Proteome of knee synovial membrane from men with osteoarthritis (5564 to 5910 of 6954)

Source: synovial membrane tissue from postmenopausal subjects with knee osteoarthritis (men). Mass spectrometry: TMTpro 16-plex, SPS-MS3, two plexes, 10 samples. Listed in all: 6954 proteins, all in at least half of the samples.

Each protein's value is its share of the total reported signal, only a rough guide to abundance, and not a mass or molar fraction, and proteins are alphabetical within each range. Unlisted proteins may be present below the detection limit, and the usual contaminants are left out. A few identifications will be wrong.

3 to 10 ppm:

| gene | name |
| --- | --- |
| AATF | Protein AATF |
| ABHD17A | Alpha/beta hydrolase domain-containing protein 17A |
| ABTB3 | Ankyrin repeat- and BTB/POZ domain-containing protein 3 |
| ACAD10 | Acyl-CoA dehydrogenase family member 10 |
| ACTR5 | Actin-related protein 5 |
| ACTR8 | Actin-related protein 8 |
| ADA2 | Adenosine deaminase 2 |
| AGA | N(4)-(beta-N-acetylglucosaminyl)-L-asparaginase |
| AKAP10 | A-kinase anchor protein 10, mitochondrial |
| ALKBH5 | RNA demethylase ALKBH5 |
| AMOTL2 | Angiomotin-like protein 2 |
| ANGEL2 | Protein angel homolog 2 |
| ANGPTL1 | Angiopoietin-related protein 1 |
| ANKRD17 | Ankyrin repeat domain-containing protein 17 |
| ANLN | Anillin |
| AOC1 | Diamine oxidase [copper-containing] |
| APH1B | Gamma-secretase subunit APH-1B |
| ARFIP2 | Arfaptin-2 |
| ARHGAP15 | Rho GTPase-activating protein 15 |
| ARHGAP21 | Rho GTPase-activating protein 21 |
| ARL6 | ADP-ribosylation factor-like protein 6 |
| AS3MT | Arsenite methyltransferase |
| ASCC2 | Activating signal cointegrator 1 complex subunit 2 |
| ATG4C | Cysteine protease ATG4C |
| ATP8B4 | Probable phospholipid-transporting ATPase IM |
| B4GALT4 | Beta-1,4-galactosyltransferase 4 |
| BBS2 | BBSome complex member BBS2 |
| BCCIP | BRCA2 and CDKN1A-interacting protein |
| BIRC2 | Baculoviral IAP repeat-containing protein 2 |
| BOD1 | Biorientation of chromosomes in cell division protein 1 |
| BORCS6 | BLOC-1-related complex subunit 6 |
| C19orf53 | Leydig cell tumor 10 kDa protein homolog |
| C2CD2 | C2 domain-containing protein 2 |
| C3orf38 | Uncharacterized protein C3orf38 |
| C4A | Complement C4-A |
| C7orf25 | UPF0415 protein C7orf25 |
| CASKIN2 | Caskin-2 |
| CCDC167 | Coiled-coil domain-containing protein 167 |
| CCDC8 | Coiled-coil domain-containing protein 8 |
| CCNYL1 | Cyclin-Y-like protein 1 |
| CDA | Cytidine deaminase |
| CDC42EP1 | Cdc42 effector protein 1 |
| CDCP1 | CUB domain-containing protein 1 |
| CDH5 | Cadherin-5 |
| CDK1 | Cyclin-dependent kinase 1 |
| CDK12 | Cyclin-dependent kinase 12 |
| CDON | Cell adhesion molecule-related/down-regulated by oncogenes |
| CDR2L | Cerebellar degeneration-related protein 2-like |
| CEBPB | CCAAT/enhancer-binding protein beta |
| CENPC | Centromere protein C |
| CEP112 | Centrosomal protein of 112 kDa |
| CEP131 | Centrosomal protein of 131 kDa |
| CEP97 | Centrosomal protein of 97 kDa |
| CHMP7 | Charged multivesicular body protein 7 |
| CHPF | Chondroitin sulfate synthase 2 |
| CIAO2B | Cytosolic iron-sulfur assembly component 2B |
| CMKLR2 | Chemerin-like receptor 2 |
| COIL | Coilin |
| COL11A1 | Collagen alpha-1(XI) chain |
| COQ10B | Coenzyme Q-binding protein COQ10 homolog B, mitochondrial |
| COX5A | Cytochrome c oxidase subunit 5A, mitochondrial |
| CRADD | Death domain-containing protein CRADD |
| CSNK1G3 | Casein kinase I isoform gamma-3 |
| CTTNBP2 | Cortactin-binding protein 2 |
| CXorf38 | Uncharacterized protein CXorf38 |
| CXXC1 | CXXC-type zinc finger protein 1 |
| CYB561 | Transmembrane ascorbate-dependent reductase CYB561 |
| CYBA | Cytochrome b-245 light chain |
| D2HGDH | D-2-hydroxyglutarate dehydrogenase, mitochondrial |
| DHCR7 | 7-dehydrocholesterol reductase |
| DHX58 | ATP-dependent RNA helicase DHX58 |
| DIS3L2 | DIS3-like exonuclease 2 |
| DMAP1 | DNA methyltransferase 1-associated protein 1 |
| DNAJA4 | DnaJ homolog subfamily A member 4 |
| DNAJC25 | DnaJ homolog subfamily C member 25 |
| DPM3 | Dolichol-phosphate mannosyltransferase subunit 3 |
| DPY19L3 | Protein C-mannosyl-transferase DPY19L3 |
| DPYSL4 | Dihydropyrimidinase-related protein 4 |
| DTNA | Dystrobrevin alpha |
| DTNB | Dystrobrevin beta |
| DVL3 | Segment polarity protein dishevelled homolog DVL-3 |
| ECSIT | Evolutionarily conserved signaling intermediate in Toll pathway, mitochondrial |
| EFNA5 | Ephrin-A5 |
| ELANE | Neutrophil elastase |
| EMC2 | ER membrane protein complex subunit 2 |
| EMP3 | Epithelial membrane protein 3 |
| ENTPD5 | Nucleoside diphosphate phosphatase ENTPD5 |
| ERCC6L | DNA excision repair protein ERCC-6-like |
| ESF1 | ESF1 homolog |
| EXOSC1 | Exosome complex component CSL4 |
| EXOSC4 | Exosome complex component RRP41 |
| FAM98C | Protein FAM98C |
| FAR1 | Fatty acyl-CoA reductase 1 |
| FASTKD5 | FAST kinase domain-containing protein 5, mitochondrial |
| FBXO28 | F-box only protein 28 |
| FBXO3 | F-box only protein 3 |
| FBXO38 | F-box only protein 38 |
| FGD2 | FYVE, RhoGEF and PH domain-containing protein 2 |
| FGFR1 | Fibroblast growth factor receptor 1 |
| FGFR1OP2 | FGFR1 oncogene partner 2 |
| FHIP2B | FHF complex subunit HOOK-interacting protein 2B |
| FOXP1 | Forkhead box protein P1 |
| FOXRED1 | FAD-dependent oxidoreductase domain-containing protein 1 |
| GAL3ST4 | Galactose-3-O-sulfotransferase 4 |
| GALC | Galactocerebrosidase |
| GEMIN4 | Gem-associated protein 4 |
| GET4 | Golgi to ER traffic protein 4 homolog |
| GNB1L | Guanine nucleotide-binding protein subunit beta-like protein 1 |
| GPN1 | GPN-loop GTPase 1 |
| GSPT2 | Eukaryotic peptide chain release factor GTP-binding subunit ERF3B |
| GSTM4 | Glutathione S-transferase Mu 4 |
| GTF2H3 | General transcription factor IIH subunit 3 |
| GUCY1A2 | Guanylate cyclase soluble subunit alpha-2 |
| GXYLT1 | Glucoside xylosyltransferase 1 |
| GYPA | Glycophorin-A |
| HAUS1 | HAUS augmin-like complex subunit 1 |
| HELZ | Probable helicase with zinc finger domain |
| HPF1 | Histone PARylation factor 1 |
| HPS5 | BLOC-2 complex member HPS5 |
| HSCB | Iron-sulfur cluster co-chaperone protein HscB |
| IER3IP1 | Immediate early response 3-interacting protein 1 |
| IFIH1 | Interferon-induced helicase C domain-containing protein 1 |
| IFT70A | Intraflagellar transport protein 70A |
| IGHV3-72 | Immunoglobulin heavy variable 3-72 |
| IGHV3OR16-12 | Immunoglobulin heavy variable 3/OR16-12 (non-functional) |
| INTS6 | Integrator complex subunit 6 |
| INTS9 | Integrator complex subunit 9 |
| IREB2 | Iron-responsive element-binding protein 2 |
| IRF2BP1 | Interferon regulatory factor 2-binding protein 1 |
| IRF3 | Interferon regulatory factor 3 |
| IRS1 | Insulin receptor substrate 1 |
| ITFG2 | KICSTOR complex protein ITFG2 |
| ITGA4 | Integrin alpha-4 |
| ITGBL1 | Integrin beta-like protein 1 |
| ITPRIP | Inositol 1,4,5-trisphosphate receptor-interacting protein |
| KCTD10 | BTB/POZ domain-containing adapter for CUL3-mediated RhoA degradation protein 3 |
| KCTD21 | BTB/POZ domain-containing protein KCTD21 |
| KDM5C | Lysine-specific demethylase 5C |
| KEAP1 | Kelch-like ECH-associated protein 1 |
| KHNYN | Protein KHNYN |
| KIAA2013 | Uncharacterized protein KIAA2013 |
| KIF3A | Kinesin-like protein KIF3A |
| KIN | DNA/RNA-binding protein KIN17 |
| KIRREL1 | Kin of IRRE-like protein 1 |
| KLHL36 | Kelch-like protein 36 |
| KNTC1 | Kinetochore-associated protein 1 |
| LPAR1 | Lysophosphatidic acid receptor 1 |
| LRIG2 | Leucine-rich repeats and immunoglobulin-like domains protein 2 |
| LRP6 | Low-density lipoprotein receptor-related protein 6 |
| LRRC8D | Volume-regulated anion channel subunit LRRC8D |
| LSM14A | Protein LSM14 homolog A |
| LVRN | Aminopeptidase Q |
| LZTS2 | Leucine zipper putative tumor suppressor 2 |
| MAEA | E3 ubiquitin-protein transferase MAEA |
| MARK3 | MAP/microtubule affinity-regulating kinase 3 |
| MBD2 | Methyl-CpG-binding domain protein 2 |
| MED18 | Mediator of RNA polymerase II transcription subunit 18 |
| MED23 | Mediator of RNA polymerase II transcription subunit 23 |
| MED29 | Mediator of RNA polymerase II transcription subunit 29 |
| MET | Hepatocyte growth factor receptor |
| METTL2B | tRNA N(3)-cytidine methyltransferase METTL2B |
| MFSD5 | Molybdate-anion transporter |
| MICAL2 | [F-actin]-monooxygenase MICAL2 |
| MKNK1 | MAP kinase-interacting serine/threonine-protein kinase 1 |
| MMGT1 | ER membrane protein complex subunit 5 |
| MOCOS | Molybdenum cofactor sulfurase |
| MRM3 | rRNA methyltransferase 3, mitochondrial |
| MRPL42 | Large ribosomal subunit protein mL42 |
| MRPL45 | Large ribosomal subunit protein mL45 |
| MRPS24 | Small ribosomal subunit protein uS3m |
| MSRA | Mitochondrial peptide methionine sulfoxide reductase |
| MT-ND5 | NADH-ubiquinone oxidoreductase chain 5 |
| MTHFD2 | Bifunctional methylenetetrahydrofolate dehydrogenase/cyclohydrolase, mitochondrial |
| MTMR1 | Phosphatidylinositol-3-phosphate phosphatase MTMR1 |
| MTMR10 | Myotubularin-related protein 10 |
| MTMR3 | Phosphatidylinositol-3,5-bisphosphate 3-phosphatase MTMR3 |
| MTRES1 | Mitochondrial transcription rescue factor 1 |
| MYPN | Myopalladin |
| NAA16 | N-alpha-acetyltransferase 16, NatA auxiliary subunit |
| NAALADL2 | Inactive N-acetylated-alpha-linked acidic dipeptidase-like protein 2 |
| NACC1 | Nucleus accumbens-associated protein 1 |
| NCBP3 | Nuclear cap-binding protein subunit 3 |
| NCKIPSD | NCK-interacting protein with SH3 domain |
| NFYB | Nuclear transcription factor Y subunit beta |
| NOB1 | RNA-binding protein NOB1 |
| NOL3 | Nucleolar protein 3 |
| NOS1AP | Carboxyl-terminal PDZ ligand of neuronal nitric oxide synthase protein |
| NOSIP | Nitric oxide synthase-interacting protein |
| NRBP1 | Nuclear receptor-binding protein |
| NSD3 | Histone-lysine N-methyltransferase NSD3 |
| NSMAF | Protein FAN |
| NSUN6 | tRNA (cytosine(72)-C(5))-methyltransferase NSUN6 |
| NUDT16 | U8 snoRNA-decapping enzyme |
| NUDT2 | Bis(5'-nucleosyl)-tetraphosphatase [asymmetrical] |
| OBI1 | ORC ubiquitin ligase 1 |
| OPHN1 | Oligophrenin-1 |
| OSGEPL1 | tRNA N6-adenosine threonylcarbamoyltransferase, mitochondrial |
| OSMR | Oncostatin-M-specific receptor subunit beta |
| PAK1 | Serine/threonine-protein kinase PAK 1 |
| PARP12 | Protein mono-ADP-ribosyltransferase PARP12 |
| PATL1 | Protein PAT1 homolog 1 |
| PAXBP1 | PAX3- and PAX7-binding protein 1 |
| PCDH18 | Protocadherin-18 |
| PEX3 | Peroxisomal biogenesis factor 3 |
| PGAP1 | GPI inositol-deacylase |
| PHACTR2 | Phosphatase and actin regulator 2 |
| PHKA1 | Phosphorylase b kinase regulatory subunit alpha, skeletal muscle isoform |
| PI16 | Peptidase inhibitor 16 |
| PIGG | GPI ethanolamine phosphate transferase 2, catalytic subunit |
| PIK3CB | Phosphatidylinositol 4,5-bisphosphate 3-kinase catalytic subunit beta isoform |
| PITPNC1 | Cytoplasmic phosphatidylinositol transfer protein 1 |
| PITPNM1 | Membrane-associated phosphatidylinositol transfer protein 1 |
| PKNOX1 | Homeobox protein PKNOX1 |
| PKP4 | Plakophilin-4 |
| PLCD3 | 1-phosphatidylinositol 4,5-bisphosphate phosphodiesterase delta-3 |
| PLEKHA1 | Pleckstrin homology domain-containing family A member 1 |
| PLEKHA4 | Pleckstrin homology domain-containing family A member 4 |
| PLEKHF1 | Pleckstrin homology domain-containing family F member 1 |
| PMM1 | Phosphomannomutase 1 |
| PMS2 | Mismatch repair endonuclease PMS2 |
| POLR2D | DNA-directed RNA polymerase II subunit RPB4 |
| PPP1R8 | Nuclear inhibitor of protein phosphatase 1 |
| PPP2R2D | Serine/threonine-protein phosphatase 2A 55 kDa regulatory subunit B delta isoform |
| PQBP1 | Polyglutamine-binding protein 1 |
| PRKCI | Protein kinase C iota type |
| PRKD2 | Serine/threonine-protein kinase D2 |
| PRMT9 | Protein arginine N-methyltransferase 9 |
| PRORP | Mitochondrial ribonuclease P catalytic subunit |
| PRPF38A | Pre-mRNA-splicing factor 38A |
| PRRC2B | Protein PRRC2B |
| PSEN1 | Presenilin-1 |
| PSTPIP2 | Proline-serine-threonine phosphatase-interacting protein 2 |
| PTPRE | Receptor-type tyrosine-protein phosphatase epsilon |
| RAB2B | Ras-related protein Rab-2B |
| RAB3A | Ras-related protein Rab-3A |
| RAPGEF1 | Rap guanine nucleotide exchange factor 1 |
| RASSF8 | Ras association domain-containing protein 8 |
| RBM19 | Probable RNA-binding protein 19 |
| RBM43 | RNA-binding protein 43 |
| RBM7 | RNA-binding protein 7 |
| RBPMS | RNA-binding protein with multiple splicing |
| RCBTB2 | RCC1 and BTB domain-containing protein 2 |
| RCL1 | RNA 3'-terminal phosphate cyclase-like protein |
| RCOR1 | REST corepressor 1 |
| RECQL5 | ATP-dependent DNA helicase Q5 |
| RFT1 | Man(5)GlcNAc(2)-PP-dolichol translocation protein RFT1 |
| RGS19 | Regulator of G-protein signaling 19 |
| RHBDF2 | Inactive rhomboid protein 2 |
| RHOQ | Rho-related GTP-binding protein RhoQ |
| RIC8B | Chaperone Ric-8B |
| RIN1 | Ras and Rab interactor 1 |
| RIN2 | Ras and Rab interactor 2 |
| RIOK2 | Serine/threonine-protein kinase RIO2 |
| RIOK3 | Serine/threonine-protein kinase RIO3 |
| RIOX2 | Ribosomal oxygenase 2 |
| RND3 | Rho-related GTP-binding protein RhoE |
| RNF135 | E3 ubiquitin-protein ligase RNF135 |
| RNF146 | E3 ubiquitin-protein ligase RNF146 |
| ROR1 | Inactive tyrosine-protein kinase transmembrane receptor ROR1 |
| RPL7L1 | Ribosomal protein uL30-like |
| RPP30 | Ribonuclease P protein subunit p30 |
| RPS6KB1 | Ribosomal protein S6 kinase beta-1 |
| RREB1 | Ras-responsive element-binding protein 1 |
| RRP8 | Ribosomal RNA-processing protein 8 |
| RUBCN | Run domain Beclin-1-interacting and cysteine-rich domain-containing protein |
| SAMSN1 | SAM domain-containing protein SAMSN-1 |
| SAP30BP | SAP30-binding protein |
| SCAMP3 | Secretory carrier-associated membrane protein 3 |
| SCLT1 | Sodium channel and clathrin linker 1 |
| SCUBE1 | Signal peptide, CUB and EGF-like domain-containing protein 1 |
| SDE2 | Splicing regulator SDE2 |
| SELENOS | Selenoprotein S |
| SFRP4 | Secreted frizzled-related protein 4 |
| SH3BP4 | SH3 domain-binding protein 4 |
| SIK3 | Serine/threonine-protein kinase SIK3 |
| SIKE1 | Suppressor of IKBKE 1 |
| SLC12A9 | Solute carrier family 12 member 9 |
| SLC37A4 | Glucose-6-phosphate exchanger SLC37A4 |
| SLC43A3 | Equilibrative nucleobase transporter 1 |
| SMAD5 | Mothers against decapentaplegic homolog 5 |
| SMARCAL1 | SWI/SNF-related matrix-associated actin-dependent regulator of chromatin subfamily A-like protein 1 |
| SMURF2 | E3 ubiquitin-protein ligase SMURF2 |
| SNRNP27 | U4/U6.U5 small nuclear ribonucleoprotein 27 kDa protein |
| SNX13 | Sorting nexin-13 |
| SOS2 | Son of sevenless homolog 2 |
| SPATA18 | Mitochondria-eating protein |
| SQLE | Squalene monooxygenase |
| SRPX | Sushi repeat-containing protein SRPX |
| SSPN | Sarcospan |
| STARD3NL | STARD3 N-terminal-like protein |
| STC2 | Stanniocalcin-2 |
| STIM2 | Stromal interaction molecule 2 |
| STX3 | Syntaxin-3 |
| STX6 | Syntaxin-6 |
| STXBP4 | Syntaxin-binding protein 4 |
| STXBP6 | Syntaxin-binding protein 6 |
| SUGP1 | SURP and G-patch domain-containing protein 1 |
| SV2B | Synaptic vesicle glycoprotein 2B |
| TAB2 | TGF-beta-activated kinase 1 and MAP3K7-binding protein 2 |
| TAF2 | Transcription initiation factor TFIID subunit 2 |
| TAF7 | Transcription initiation factor TFIID subunit 7 |
| TAF9B | Transcription initiation factor TFIID subunit 9B |
| TANGO2 | Transport and Golgi organization protein 2 homolog |
| TATDN3 | Deoxyribonuclease TATDN3 |
| TBC1D20 | TBC1 domain family member 20 |
| TCF25 | Ribosome quality control complex subunit TCF25 |
| TERF1 | Telomeric repeat-binding factor 1 |
| TGFB1 | Transforming growth factor beta-1 proprotein |
| TGFBR3 | Transforming growth factor beta receptor type 3 |
| THSD7A | Thrombospondin type-1 domain-containing protein 7A |
| TIMD4 | T-cell immunoglobulin and mucin domain-containing protein 4 |
| TK2 | Thymidine kinase 2, mitochondrial |
| TLE3 | Transducin-like enhancer protein 3 |
| TMEM176B | Transmembrane protein 176B |
| TMEM9 | Proton-transporting V-type ATPase complex assembly regulator TMEM9 |
| TMEM97 | Sigma intracellular receptor 2 |
| TNFAIP6 | Tumor necrosis factor-inducible gene 6 protein |
| TOE1 | Target of EGR1 protein 1 |
| TOX4 | TOX high mobility group box family member 4 |
| TRAFD1 | TRAF-type zinc finger domain-containing protein 1 |
| TRAPPC5 | Trafficking protein particle complex subunit 5 |
| TRIP13 | Pachytene checkpoint protein 2 homolog |
| TRMU | Mitochondrial tRNA-specific 2-thiouridylase 1 |
| TSC22D3 | TSC22 domain family protein 3 |
| TSPAN6 | Tetraspanin-6 |
| TTL | Tubulin--tyrosine ligase |
| TUBB3 | Tubulin beta-3 chain |
| TUBG1 | Tubulin gamma-1 chain |
| UBE2G1 | Ubiquitin-conjugating enzyme E2 G1 |
| UBE2Q1 | Ubiquitin-conjugating enzyme E2 Q1 |
| UBQLN2 | Ubiquilin-2 |
| UTP14A | U3 small nucleolar RNA-associated protein 14 homolog A |
| UTP3 | Something about silencing protein 10 |
| WAC | WW domain-containing adapter protein with coiled-coil |
| WASF3 | Actin-binding protein WASF3 |
| WDFY4 | WD repeat- and FYVE domain-containing protein 4 |
| WDR4 | tRNA (guanine-N(7)-)-methyltransferase non-catalytic subunit WDR4 |
| WDR41 | WD repeat-containing protein 41 |
| WDR59 | GATOR2 complex protein WDR59 |
| WIPI1 | WD repeat domain phosphoinositide-interacting protein 1 |
| YTHDF3 | YTH domain-containing family protein 3 |
| ZCCHC3 | Zinc finger CCHC domain-containing protein 3 |
| ZFC3H1 | Zinc finger C3H1 domain-containing protein |
| ZFP36L2 | mRNA decay activator protein ZFP36L2 |
| ZMYND11 | Zinc finger MYND domain-containing protein 11 |
| ZNF385A | Zinc finger protein 385A |
| ZNF574 | Zinc finger protein 574 |